Ribosome-binding protein 1 (RRBP1), Macaca mulatta [F6TEB4]

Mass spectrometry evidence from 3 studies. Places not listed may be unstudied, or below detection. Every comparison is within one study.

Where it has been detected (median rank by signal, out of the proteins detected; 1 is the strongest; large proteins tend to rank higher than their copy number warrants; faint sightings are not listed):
  pancreas  rank 140 of 5300 (1 study)
  thyroid gland  rank 260 of 5000 (1 study)
  liver  rank 280 of 4900 (1 study)
  stomach  rank 410 of 6600 (1 study)
  pituitary gland  rank 680 of 7200 (1 study)
  skin of back  rank 650 of 5300 (1 study)
  duodenum  rank 790 of 5900 (1 study)
  cecum  rank 880 of 6500 (1 study)
  ileocecum  rank 870 of 5300 (1 study)
  fallopian tube  rank 1000 of 6400 (1 study)
  seminal plasma  rank 520 of 1600 (1 study)
  kidney  rank 1000 of 5900 (1 study)
  adrenal gland  rank 1100 of 7100 (1 study)
  spleen  rank 1100 of 6400 (1 study)
  lung  rank 1200 of 6200 (1 study)
  uterus  rank 1200 of 4800 (1 study)
  ovary  rank 1200 of 4400 (1 study)
  aortic arch  rank 1200 of 4800 (1 study)
  carotid artery  rank 1400 of 4500 (1 study)
  femoral vein  rank 1300 of 3300 (1 study)
  femoral artery  rank 1400 of 3500 (1 study)
  thymus  rank 2200 of 6800 (1 study)
  hippocampus  rank 2200 of 5800 (1 study)
  facial skin  rank 1700 of 3400 (1 study)
  hypothalamus  rank 3900 of 6100 (1 study)

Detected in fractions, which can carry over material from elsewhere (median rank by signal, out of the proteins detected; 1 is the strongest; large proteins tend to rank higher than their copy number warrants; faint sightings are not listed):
  prefrontal cortex, heat-stable fraction  rank 240 of 1200 (1 study)